**Ribosome biogenesis protein WDR12 (Wdr12) in Rattus norvegicus**

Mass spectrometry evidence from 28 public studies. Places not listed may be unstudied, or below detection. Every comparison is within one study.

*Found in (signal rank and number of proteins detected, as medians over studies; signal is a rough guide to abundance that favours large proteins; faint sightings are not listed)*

heart primordium | #1000 of 7200 (1 study)
R28 cells | #1100 of 4200 (1 study)
RCS cells | #1200 of 3400 (1 study)
cultured neuronal cells | #1800 of 6300 (1 study)
PC12 cells | #1600 of 3600 (3 studies, 850 to 2100)
primitive heart tube | #2200 of 7100 (1 study)
thymus | #1800 of 3800 (1 study)
INS-1 832/13 cells | #1600 of 3200 (1 study)
bone marrow mesenchymal stromal cells | #2400 of 7300 (1 study)
INS-1E cells | #3300 of 10000 (1 study)
testis | #1800 of 3000 (4 studies, 1800 to 1900)
NR8383 cells | #2700 of 6000 (1 study)
Sertoli cells | #2500 of 4400 (1 study)
cardiomyocytes | #2900 of 5500 (1 study)
astrocytes | #2400 of 3700 (1 study)
atrial cardiomyocytes | #2600 of 4400 (1 study)
spermatids | #2800 of 4200 (1 study)
INS-1 cells | #3100 of 5000 (1 study)
spermatocytes | #2900 of 4300 (1 study)
glomerulus | #3600 of 6200 (1 study)
kidney | #4100 of 7600 (2 studies, 3700 to 4400)
heart | #4100 of 6700 (1 study)
kidney tubules | #4000 of 5900 (1 study)
hippocampus | #4800 of 8500 (2 studies, 3800 to 5800)

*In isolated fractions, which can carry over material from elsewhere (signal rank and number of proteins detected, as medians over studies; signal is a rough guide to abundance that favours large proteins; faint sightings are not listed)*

INS-1E cells, nucleus | #1300 of 9300 (1 study)

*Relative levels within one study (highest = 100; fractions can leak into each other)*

testis 100, lung 28, kidney 19
fractions of INS-1E cells: nucleus 100, membranes 23, whole 20, cytoplasm 17

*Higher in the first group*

Tbx18 transduction vs GFP transduction [neonatal rat ventricular myocytes in culture]: 1.7× (n=5)

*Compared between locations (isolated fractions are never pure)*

nucleus vs total lysate [Rattus norvegicus INS-1E cells]: 4.9× higher (n=3)
testis vs kidney [Rattus norvegicus]: 5.3× higher (n=4)